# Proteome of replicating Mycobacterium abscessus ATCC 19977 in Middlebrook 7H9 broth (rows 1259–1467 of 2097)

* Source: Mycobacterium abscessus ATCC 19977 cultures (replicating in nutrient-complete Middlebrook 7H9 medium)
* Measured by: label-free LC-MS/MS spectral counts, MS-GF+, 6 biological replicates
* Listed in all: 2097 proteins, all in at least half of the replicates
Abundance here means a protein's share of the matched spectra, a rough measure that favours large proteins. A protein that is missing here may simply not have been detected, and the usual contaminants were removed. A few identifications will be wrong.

pdxT (Pyridoxal 5'-phosphate synthase subunit PdxT): 97 ppm; dtd (D-aminoacyl-tRNA deacylase): 97 ppm; MAB_1167 (Septum formation initiator subfamily protein): 97 ppm; MAB_4073c (Tetratricopeptide repeat family protein): 97 ppm; MAB_4553 (RNA polymerase sigma factor): 97 ppm; glgC (Glucose-1-phosphate adenylyltransferase): 97 ppm; MAB_0244 (Uncharacterized protein): 97 ppm; MAB_4570c (Probable enoyl-CoA hydratase/isomerase): 97 ppm; MAB_2956 (Response regulator receiver protein): 96 ppm; MAB_4218c (Possible thiamine biosynthesis oxidoreductase ThiO): 96 ppm; ureA (Urease subunit gamma): 96 ppm; MAB_0272 (Uncharacterized protein): 96 ppm; MAB_4224 (Serine/threonine-protein kinase PknG): 96 ppm; MAB_3590c (Sensor histidine kinase MtrB): 96 ppm; MAB_2960 (Uncharacterized protein): 96 ppm; MAB_3160 (Serine aminopeptidase S33 domain-containing protein): 95 ppm; MAB_3845c (SHOCT domain-containing protein): 95 ppm; MAB_1490 (Alanine and proline rich protein): 95 ppm; MAB_0413 (Endoribonuclease): 95 ppm; MAB_2993c (Amino acid permease): 95 ppm; MAB_0449 (Probable copper-transporting ATPase): 95 ppm; MAB_0868c (Methyltransferase domain-containing protein): 95 ppm; MAB_4613 (Similarity with UbiE/COQ5 methyltransferase): 94 ppm; MAB_3613c (dTDP-4-dehydrorhamnose reductase): 94 ppm; rpmI (Large ribosomal subunit protein bL35): 94 ppm; MAB_4814 (Tetratricopeptide repeat protein): 94 ppm; MAB_4572c (Coenzyme Q-binding protein COQ10 START domain-containing protein): 94 ppm; MAB_1009c (MCE family protein): 94 ppm.
MAB_1287 (Probable conserved membrane protein, MmpL family): 94 ppm; MAB_1620 (von Willebrand factor type A (VWA) domain-containing protein): 94 ppm; MAB_3649 (aldehyde dehydrogenase (NAD(+))): 94 ppm; MAB_2850c (Putative pre-16S rRNA nuclease): 93 ppm; MAB_3615 (TIGR03089 family protein): 93 ppm; MAB_4307 (Possible arylsulfatase AtsA): 91 ppm; MAB_1493c (Probable enoyl-CoA hydratase/isomerase): 91 ppm; MAB_1473c (HTH tetR-type domain-containing protein): 91 ppm; MAB_4942 (N-acetylmuramoyl-L-alanine amidase CwlM): 90 ppm; MAB_3559c (HTH cro/C1-type domain-containing protein): 90 ppm; MAB_4544c (Diacylglycerol O-acyltransferase): 90 ppm; MAB_3767c (Sensor domain-containing protein): 90 ppm; MAB_4904 (DUF1707 domain-containing protein): 90 ppm; MAB_1341 (Cytokinin riboside 5'-monophosphate phosphoribohydrolase): 90 ppm; arcA (Arginine deiminase): 90 ppm; MAB_4817 (NERD domain-containing protein): 90 ppm; MAB_4257c (Fructose-bisphosphate aldolase): 90 ppm; MAB_4231 (Beta-lactamase-like protein): 90 ppm; MAB_p20c (Cobyrinic acid a,c-diamine synthase or chromosome partitioning protein ParA): 89 ppm; MAB_1164 (Conserved lipoprotein LpqU): 89 ppm; tsaD (tRNA N6-adenosine threonylcarbamoyltransferase): 89 ppm; MAB_0696c (Metallo-beta-lactamase domain-containing protein): 89 ppm; MAB_1209 (Isoprenyl transferase): 89 ppm; MAB_2369 (Hypothetical segregation and condensation protein B): 89 ppm; ruvB (Holliday junction branch migration complex subunit RuvB): 88 ppm; MAB_1002 (Acetyl-CoA C-acyltransferase (Thiolase)): 88 ppm; MAB_1076 (Mycobacterial persistence regulator MrpA (Two component response transcriptional regulatory protein)): 88 ppm; MAB_4431 (Enoyl-CoA hydratase/isomerase family): 88 ppm.
MAB_2359 (Cytotoxin/haemolysin homologue TlyA): 88 ppm; MAB_1851 (Probable acyl-CoA dehydrogenase FadE): 88 ppm; MAB_3354 (Probable acyl-[acyl-carrier protein] desaturase DesA1): 88 ppm; MAB_3047c (Transmembrane protein): 88 ppm; MAB_2198c (Probable cobalamin biosynthesis protein CobI): 88 ppm; MAB_4619 (Citrate synthase): 88 ppm; MAB_0853 (Probable esterase/lipase LipP): 88 ppm; pyrF (Orotidine 5'-phosphate decarboxylase): 88 ppm; MAB_0103 (Probable monooxygenase EthA): 88 ppm; MAB_1635 (Circularly permuted ATPgrasp domain-containing protein): 88 ppm; MAB_2835 (Deazaflavin-dependent nitroreductase family protein): 88 ppm; MAB_2977 (Peptidase S33 tripeptidyl aminopeptidase-like C-terminal domain-containing protein): 87 ppm; MAB_3685 (AB hydrolase-1 domain-containing protein): 87 ppm; MAB_3045c (Uncharacterized protein): 87 ppm; MAB_1565c (Alpha-amylase family protein): 87 ppm; MAB_0867c (Transferase): 87 ppm; ku (Non-homologous end joining protein Ku): 87 ppm; MAB_2801 (Uncharacterized protein): 87 ppm; MAB_2846 (Probable transcriptional regulator, TetR family): 87 ppm; orn (Oligoribonuclease): 87 ppm; MAB_0122 (DUF4328 domain-containing protein): 87 ppm; MAB_2358 (Uncharacterized protein): 87 ppm; dapF (Diaminopimelate epimerase): 86 ppm; MAB_2233c (Conserved hypothetical membrane protein): 86 ppm; MAB_3879 (ABC1 atypical kinase-like domain-containing protein): 86 ppm; MAB_4701 (Fatty acyl-AMP ligase FadD28 and polyketide synthase): 86 ppm; MAB_1988c (non-specific serine/threonine protein kinase): 86 ppm; dxr (1-deoxy-D-xylulose 5-phosphate reductoisomerase): 86 ppm.
MAB_4557c (LemA family protein): 86 ppm; MAB_4105c (Methyltransferase MtfD): 86 ppm; MAB_0125c (S-adenosyl-L-methionine-dependent methyltransferase): 86 ppm; pyrB (Aspartate carbamoyltransferase catalytic subunit): 85 ppm; MAB_0430 (Fido domain-containing protein): 85 ppm; MAB_p19c (Uncharacterized protein): 85 ppm; MAB_3757 (EccD-like transmembrane domain-containing protein): 85 ppm; MAB_0948c (Protoporphyrinogen oxidase): 85 ppm; purU (Formyltetrahydrofolate deformylase): 85 ppm; MAB_0968c (Luciferase-like domain-containing protein): 85 ppm; MAB_4529 (Membrane protein, MmpL): 83 ppm; xerD (Tyrosine recombinase XerD): 83 ppm; MAB_3593 (Possible Mg2+ transport P-type ATPase C MgtC): 82 ppm; MAB_4388 (Probable zinc-containing alcohol dehydrogenase): 82 ppm; MAB_3206c (Transcriptional regulator, TetR): 82 ppm; MAB_4853c (Probable cation-transporting ATPase G): 82 ppm; rsmH (Ribosomal RNA small subunit methyltransferase H): 82 ppm; MAB_3391 (YCII-related domain-containing protein): 81 ppm; MAB_0832 (Transcriptional regulator, TetR family): 81 ppm; MAB_2978 (Arabinosyltransferase AftC): 81 ppm; MAB_4584c (Putative S-adenosyl-L-methionine-dependent methyltransferase MAB_4584c): 81 ppm; MAB_0973 (DUF779 domain-containing protein): 81 ppm; MAB_0615 (Acyl-CoA dehydrogenase): 81 ppm; MAB_0441 (IrrE N-terminal-like domain-containing protein): 81 ppm; MAB_0314c (Possible transcriptional regulator, TetR family): 81 ppm; apt (Adenine phosphoribosyltransferase): 80 ppm; MAB_0580 (Probable acyl-CoA dehydrogenase FadE): 80 ppm; MAB_4591 (Phosphotyrosine protein phosphatase): 80 ppm.
MAB_3639 (Luciferase-like protein): 80 ppm; MAB_4805 (Metallo-beta-lactamase domain-containing protein): 80 ppm; MAB_1094 (DNA sulfur modification protein DndB): 80 ppm; MAB_0167 (Hydrolase): 80 ppm; MAB_4505c (Uncharacterized protein): 80 ppm; MAB_1119 (DUF5642 domain-containing protein): 80 ppm; MAB_3389c (Cytochrome c oxidase subunit 1): 80 ppm; proA (Gamma-glutamyl phosphate reductase): 80 ppm; MAB_3172c (Putative adhesin domain-containing protein): 80 ppm; nrdR (Transcriptional repressor NrdR): 80 ppm; MAB_1253c (D-serine dehydratase-like domain-containing protein): 80 ppm; MAB_4468 (TfoX N-terminal domain-containing protein): 79 ppm; MAB_4696c (Possible methyltransferase): 79 ppm; MAB_3328 (Aldehyde dehydrogenase): 79 ppm; glnD (Bifunctional uridylyltransferase/uridylyl-removing enzyme): 79 ppm; MAB_1667 (Ribosomal RNA small subunit methyltransferase E): 79 ppm; MAB_0985 (Monooxygenase EthA): 79 ppm; MAB_2852c (Uncharacterized protein): 79 ppm; MAB_3520c (Possible transcriptional regulatory protein): 79 ppm; MAB_0085c (Transcriptional regulator): 79 ppm; MAB_3711 (Nucleoside hydrolase IunH): 79 ppm; MAB_0561 (Uncharacterized protein): 79 ppm; MAB_0058c (CobQ/CobB/MinD/ParA nucleotide binding domain-containing protein): 79 ppm; MAB_2202 (Pyridoxamine 5'-phosphate oxidase putative domain-containing protein): 79 ppm; MAB_1101 (DUF262 domain-containing protein): 79 ppm; MAB_0984c (Transcriptional regulator, TetR family): 79 ppm; MAB_2085 (Probable acyl CoA dehydrogenase): 79 ppm; MAB_0523 (Hypoxanthine phosphoribosyltransferase): 78 ppm.
MAB_2489 (UspA domain-containing protein): 78 ppm; MAB_4533 (CoA-binding domain-containing protein): 78 ppm; MAB_4435 (non-specific serine/threonine protein kinase): 78 ppm; MAB_3483 (Oxygenase): 78 ppm; ruvA (Holliday junction branch migration complex subunit RuvA): 78 ppm; MAB_2605c (Amidohydrolase 3 domain-containing protein): 78 ppm; MAB_4221c (Possible mutator protein MutT3 (MutT/nudix family)): 78 ppm; MAB_3459 (Cytidine/deoxycytidylate deaminase): 77 ppm; MAB_2469 (Barstar (barnase inhibitor) domain-containing protein): 77 ppm; MAB_1296 (DUF5302 domain-containing protein): 77 ppm; MAB_1763 (HTH cro/C1-type domain-containing protein): 77 ppm; MAB_2646c (Tryptophan-associated transmembrane protein): 77 ppm; MAB_1199 (threonine ammonia-lyase): 77 ppm; MAB_2215 (Uncharacterized protein): 77 ppm; MAB_3535 (isochorismate synthase): 77 ppm; MAB_4618 (Methylisocitrate lyase): 77 ppm; MAB_0245c (Secreted protein): 77 ppm; MAB_2544c (Agmatine deiminase): 76 ppm; MAB_4911c (Probable acyl-CoA dehydrogenase FadE): 76 ppm; MAB_3360c (NAD(P)-binding domain-containing protein): 76 ppm; MAB_1585 (Acetyltransferase): 74 ppm; MAB_4936 (Secreted protein): 74 ppm; MAB_3843 (UspA domain-containing protein): 74 ppm; proC (Pyrroline-5-carboxylate reductase): 73 ppm; MAB_0857 (Monooxygenase): 73 ppm; MAB_1556 (SMI1/KNR4 family protein): 73 ppm; MAB_3984c (Metal transporter ATPase): 73 ppm; murA (UDP-N-acetylglucosamine 1-carboxyvinyltransferase): 72 ppm.
MAB_2107 (Uncharacterized protein): 72 ppm; MAB_4596c (Mce family protein): 72 ppm; rpsS (Small ribosomal subunit protein uS19): 72 ppm; MAB_1093c (L-cysteine desulfurase): 72 ppm; MAB_3891c (Probable transcriptional regulator, LuxR family): 72 ppm; MAB_2220c (SalK): 72 ppm; MAB_0999 (Formate dehydrogenase): 72 ppm; MAB_1205 (DUF255 domain-containing protein): 72 ppm; MAB_4594c (Mce family protein): 72 ppm; MAB_2792c (Probable aldehyde dehydrogenase): 72 ppm; MAB_0086 (Taurine dioxygenase): 71 ppm; MAB_2559c (Peptidyl-prolyl cis-trans isomerase): 71 ppm; MAB_3973c (Possible cytochrome C-type biogenesis protein CcsA): 71 ppm; MAB_4296c (Transmembrane protein): 71 ppm; MAB_3829c (Ethanolamine permease): 71 ppm; MAB_2346 (DUF4352 domain-containing protein): 71 ppm; MAB_1835c (Immunogenic protein MPT64): 71 ppm; mraY (Phospho-N-acetylmuramoyl-pentapeptide-transferase): 71 ppm; MAB_4147c (Hypothetical MCE-family protein): 71 ppm; thiG (Thiazole synthase): 71 ppm; MAB_0588c (Porphyromonas-type peptidyl-arginine deiminase): 70 ppm; MAB_3162c (DUF5642 domain-containing protein): 70 ppm; MAB_3422c (Transcriptional regulator, TetR family): 70 ppm; MAB_2128c (PAC2 family protein): 70 ppm; MAB_1674c (Amidase AmiA2): 70 ppm; MAB_3292c (DNA-binding protein HupB): 70 ppm; MAB_0685 (Aminotransferase): 70 ppm; MAB_2066c (biotin carboxylase): 70 ppm.
MAB_0524c (Probable conserved lipoprotein LpqG): 70 ppm; MAB_3500 (Thiol-disulfide oxidoreductase DCC): 70 ppm; MAB_3541c (Biotinylated protein TB7.3 homolog): 70 ppm; MAB_0847c (Probable aminotransferase): 70 ppm; eutB (Ethanolamine ammonia-lyase large subunit): 70 ppm; MAB_0605c (CoA-transferase alpha subunit): 70 ppm; MAB_4452 (Transcriptional regulator, MerR family): 70 ppm; MAB_2970c (Polyketide cyclase / dehydrase and lipid transport): 70 ppm; MAB_1268c (Uncharacterized protein): 70 ppm; MAB_3715c (Two-component system sensor kinase): 70 ppm; MAB_2776 (DUF2207 domain-containing protein): 70 ppm; MAB_4449c (Transcriptional regulator, TetR family): 70 ppm; MAB_0438c (DUF5343 domain-containing protein): 70 ppm.